## Neurospora crassa NCU09119 (ATP synthase subunit gamma)

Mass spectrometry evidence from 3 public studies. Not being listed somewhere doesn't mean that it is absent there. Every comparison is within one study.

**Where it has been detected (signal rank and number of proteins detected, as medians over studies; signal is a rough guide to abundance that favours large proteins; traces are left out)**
  cultured cells — rank 330 of 3200 (2 studies, 280 to 380)
  conidia — rank 370 of 3600 (1 study)
  mycelium — rank 610 of 3600 (1 study)